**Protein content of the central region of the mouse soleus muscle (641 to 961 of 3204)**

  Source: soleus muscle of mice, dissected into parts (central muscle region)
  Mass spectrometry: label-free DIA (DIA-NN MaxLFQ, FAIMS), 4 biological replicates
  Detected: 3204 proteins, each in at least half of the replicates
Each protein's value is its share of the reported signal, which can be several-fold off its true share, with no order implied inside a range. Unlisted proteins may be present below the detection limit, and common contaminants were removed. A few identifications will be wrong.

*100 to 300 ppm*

| gene name | accession |
| --- | --- |
| Adh5 | P28474 |
| Akr1b8 | P45377 |
| Aldh1a1 | P24549 |
| Anxa4 | P97429 |
| Apoa4 | P06728 |
| Apobec2 | Q9WV35 |
| Atic | Q9CWJ9 |
| Atp5mf | P56135 |
| B2m | P01887 |
| Blvrb | Q923D2 |
| C3 | P01027 |
| Ca1 | P13634 |
| Cab39 | Q06138 |
| Cacna1s | Q02789 |
| Capg | P24452 |
| Capn1 | O35350 |
| Casq1 | O09165 |
| Clybl | Q8R4N0 |
| Cmbl | Q8R1G2 |
| Cmpk1 | Q9DBP5 |
| Col6a2 | Q02788 |
| Coq6 | Q8R1S0 |
| Crat | P47934 |
| Cul5 | Q9D5V5 |
| Cyb5b | Q9CQX2 |
| Dnajb4 | Q9D832 |
| Dnm1l | Q8K1M6 |
| Ensa | P60840 |
| Fam136a | Q9CR98 |
| Fbl | P35550 |
| Ghitm | Q91VC9 |
| Gmfb | Q9CQI3 |
| Gpx1 | P11352 |
| Gsta4 | P24472 |
| H2az1/H2az2 | P0C0S6 |
| Hdlbp | Q8VDJ3 |
| Hmox2 | O70252 |
| Homer2 | Q9QWW1 |
| Hsp90aa1 | P07901 |
| Hspb3 | Q9QZ57 |
| Ighg2b | P01867 |
| Ighm | P01872 |
| Iscu | Q9D7P6 |
| Kera | O35367 |
| Kiaa0753 | Q6A000 |
| Kng1 | O08677 |
| Lamb1 | P02469 |
| Lamb2 | Q61292 |
| Limch1 | Q3UH68 |
| Mapk1 | P63085 |
| Mecp2 | Q9Z2D6 |
| Mmab | Q9D273 |
| Mpc1 | P63030 |
| Mpst | Q99J99 |
| Mpz | P27573 |
| Mustn1 | Q99JI1 |
| Myl10 | Q62082 |
| Nap1l4 | Q78ZA7 |
| Nid1 | P10493 |
| Pacsin3 | Q99JB8 |
| Padi2 | Q08642 |
| Pccb | Q99MN9 |
| Pdcd6ip | Q9WU78 |
| Pfdn1 | Q9CWM4 |
| Ppm1b | P36993 |
| Ppp1r7 | Q3UM45 |
| Prr33 | Q8C494 |
| Psmb1 | O09061 |
| Psmd1 | Q3TXS7 |
| Psmd6 | Q99JI4 |
| Ptma | P26350 |
| Rac1 | P63001 |
| Ranbp1 | P34022 |
| Rdx | P26043 |
| Rpl11 | Q9CXW4 |
| Rpl12 | P35979 |
| Rpl13 | P47963 |
| Rpl29 | P47915 |
| Rpl7a | P12970 |
| Rps10 | P63325 |
| Rps5 | P97461 |
| Rsu1 | Q01730 |
| Rtn4 | Q99P72 |
| Sars1 | P26638 |
| Slc25a5 | P51881 |
| Suclg2 | Q9Z2I8 |
| Synm | Q70IV5 |
| Taco1 | Q8K0Z7 |
| Tagln2 | Q9WVA4 |
| Timm44 | O35857 |
| Tmed10 | Q9D1D4 |
| Twf2 | Q9Z0P5 |
| Txnl1 | Q8CDN6 |
| Ufm1 | P61961 |
| Vat1 | Q62465 |

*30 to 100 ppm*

| gene | accession |
| --- | --- |
| Abcf2 | Q99LE6 |
| Abhd11 | Q8K4F5 |
| Adam17 | Q9Z0F8 |
| Afg3l2 | Q8JZQ2 |
| Aimp1 | P31230 |
| Aimp2 | Q8R010 |
| Akap12 | Q9WTQ5 |
| Aldh7a1 | Q9DBF1 |
| Alpl | P09242 |
| Anp32b | Q9EST5 |
| Anxa1 | P10107 |
| Anxa11 | P97384 |
| Anxa3 | O35639 |
| Ap1b1 | O35643 |
| Apoc1 | P34928 |
| Apoo | Q9DCZ4 |
| Arpc3 | Q9JM76 |
| Arpc4 | P59999 |
| Atad1 | Q9D5T0 |
| Atl2 | Q6PA06 |
| Atox1 | O08997 |
| Atp6v1e1 | P50518 |
| Bag2 | Q91YN9 |
| Banf1 | O54962 |
| Bpgm | P15327 |
| Btf3l4 | Q9CQH7 |
| Bzw2 | Q2L4X1 |
| Camk2g | Q923T9 |
| Capn2 | O08529 |
| Cast | P51125 |
| Cavin3 | Q91VJ2 |
| Cct2 | P80314 |
| Cct3 | P80318 |
| Cct4 | P80315 |
| Cct5 | P80316 |
| Cct6a | P80317 |
| Cct7 | P80313 |
| Cd36 | Q08857 |
| Cfl1 | P18760 |
| Chmp2a | Q9DB34 |
| Cisd2 | Q9CQB5 |
| Ckb | Q04447 |
| Clic4 | Q9QYB1 |
| Cltc | Q68FD5 |
| Cndp2 | Q9D1A2 |
| Coq3 | Q8BMS4 |
| Cuta | Q9CQ89 |
| Dars1 | Q922B2 |
| Ddx1 | Q91VR5 |
| Ddx5 | Q61656 |
| Denr | Q9CQJ6 |
| Dglucy | Q8BH86 |
| Dhodh | O35435 |
| Dhrs7c | Q8CHS7 |
| Diaph1 | O08808 |
| Dmac2l | Q9CRA7 |
| Dnaja2 | Q9QYJ0 |
| Dnajc19 | Q9CQV7 |
| Dnajc25 | A2ALW5 |
| Dnpep | Q9Z2W0 |
| Dpm1 | O70152 |
| Dstn | Q9R0P5 |
| Eif3i | Q9QZD9 |
| Eif4e | P63073 |
| Eif4g1 | Q6NZJ6 |
| Eif4g2 | Q62448 |
| Epb41l2 | O70318 |
| Ewsr1 | Q61545 |
| Fahd1 | Q8R0F8 |
| Farsb | Q9WUA2 |
| Fbn1 | Q61554 |
| Fech | P22315 |
| Fetub | Q9QXC1 |
| Flnb | Q80X90 |
| Ftl1 | P29391 |
| G3bp2 | P97379 |
| Gars1 | Q9CZD3 |
| Gcdh | Q60759 |
| Gclc | P97494 |
| Gdi1 | P50396 |
| Get3 | O54984 |
| Gfm1 | Q8K0D5 |
| Gmpr | Q9DCZ1 |
| Grb2 | Q60631 |
| Grhpr | Q91Z53 |
| Grpel1 | Q99LP6 |
| Gspt1 | Q8R050 |
| H2bu2 | Q9D2U9 |
| Hars1 | Q61035 |
| Hdhd2 | Q3UGR5 |
| Hdhd5 | Q91WM2 |
| Hint2 | Q9D0S9 |
| Hmga1 | P17095 |
| Hnrnpa3 | Q8BG05 |
| Hnrnpc | Q9Z204 |
| Hnrnpd | Q60668 |
| Hnrnpul2 | Q00PI9 |
| Hsp90b1 | P08113 |
| Iars2 | Q8BIJ6 |
| Ide | Q9JHR7 |
| Idh1 | O88844 |
| Impa1 | O55023 |
| Itgb1 | P09055 |
| Itpr1 | P11881 |
| Kgd4 | Q9CQX8 |
| Khdrbs1 | Q60749 |
| Lactb2 | Q99KR3 |
| Letm1 | Q9Z2I0 |
| Lmod2 | Q3UHZ5 |
| Lonp1 | Q8CGK3 |
| Lrrc20 | Q8CI70 |
| Macroh2a1 | Q9QZQ8 |
| Map2k2 | Q63932 |
| Mapre1 | Q61166 |
| Mapre2 | Q8R001 |
| Mapre3 | Q6PER3 |
| Marcks | P26645 |
| Mbp | P04370 |
| Mccc2 | Q3ULD5 |
| Mcu | Q3UMR5 |
| Me1 | P06801 |
| Mlip | Q5FW52 |
| Mmut | P16332 |
| Mrpl11 | Q9CQF0 |
| Mrpl44 | Q9CY73 |
| Mrps31 | Q61733 |
| Mtres1 | Q9CQF4 |
| Mug1 | P28665 |
| Myo18a | Q9JMH9 |
| Myo1c | Q9WTI7 |
| Naa50 | Q6PGB6 |
| Napg | Q9CWZ7 |
| Naxd | Q9CZ42 |
| Ndufa13 | Q9ERS2 |
| Ndufs3 | Q9DCT2 |
| Nefm | P08553 |
| Nqo2 | Q9JI75 |
| Nsfl1c | Q9CZ44 |
| P01864 | P01864 |
| P03987 | P03987 |
| Pa2g4 | P50580 |
| Pabpc1 | P29341 |
| Pbxip1 | Q3TVI8 |
| Pc | Q05920 |
| Pcna | P17918 |
| Pcp4l1 | Q6W8Q3 |
| Pcyt2 | Q922E4 |
| Pdcd5 | P56812 |
| Pdp1 | Q3UV70 |
| Perm1 | Q149B8 |
| Pex19 | Q8VCI5 |
| Pfdn5 | Q9WU28 |
| Pfdn6 | Q03958 |
| Pgrmc2 | Q80UU9 |
| Phyhd1 | Q9DB26 |
| Pin1 | Q9QUR7 |
| Pitrm1 | Q8K411 |
| Plin4 | O88492 |
| Ppp1cb | P62141 |
| Ppp2r2a | Q6P1F6 |
| Prdx4 | O08807 |
| Psma3 | O70435 |
| Psma6 | Q9QUM9 |
| Psmb7 | P70195 |
| Psmd3 | P14685 |
| Psmd9 | Q9CR00 |
| Ptms | Q9D0J8 |
| Ptrhd1 | D3Z4S3 |
| Qki | Q9QYS9 |
| Rab10 | P61027 |
| Rab1a | P62821 |
| Rab5a | Q9CQD1 |
| Rab7a | P51150 |
| Rbm3 | O89086 |
| Rbsn | Q80Y56 |
| Rcn2 | Q8BP92 |
| Rpl18 | P35980 |
| Rpl24 | Q8BP67 |
| Rpl28 | P41105 |
| Rpl31 | P62900 |
| Rpl9 | P51410 |
| Rplp0 | P14869 |
| Rpn1 | Q91YQ5 |
| Rps17 | P63276 |
| Rps27 | Q6ZWU9 |
| Rps8 | P62242 |
| Rpsa | P14206 |
| Rtn4ip1 | Q924D0 |
| Sarnp | Q9D1J3 |
| Sec62 | Q8BU14 |
| Selenof | Q9ERR7 |
| Septin11 | Q8C1B7 |
| Serpinh1 | P19324 |
| Set | Q9EQU5 |
| Sgca | P82350 |
| Slirp | Q9D8T7 |
| Snca | O55042 |
| Sncg | Q9Z0F7 |
| Snx12 | O70493 |
| Sod3 | O09164 |
| Sorbs2 | Q3UTJ2 |
| Ssb | P32067 |
| Ssbp1 | Q9CYR0 |
| Ssr1 | Q9CY50 |
| St13 | Q99L47 |
| Strn3 | Q9ERG2 |
| Surf6 | P70279 |
| Svil | Q8K4L3 |
| Tacc2 | Q9JJG0 |
| Tcf12 | Q61286 |
| Tecr | Q9CY27 |
| Thtpa | Q8JZL3 |
| Tkt | P40142 |
| Tln2 | Q71LX4 |
| Tpm4 | Q6IRU2 |
| Trap1 | Q9CQN1 |
| Trip10 | Q8CJ53 |
| Tst | P52196 |
| Ube2b | P63147 |
| Uso1 | Q9Z1Z0 |
| Vbp1 | P61759 |
| Vps4a | Q8VEJ9 |
| Vwa8 | Q8CC88 |
| Xirp2 | Q4U4S6 |
| Yars1 | Q91WQ3 |
| Zfyve19 | Q9DAZ9 |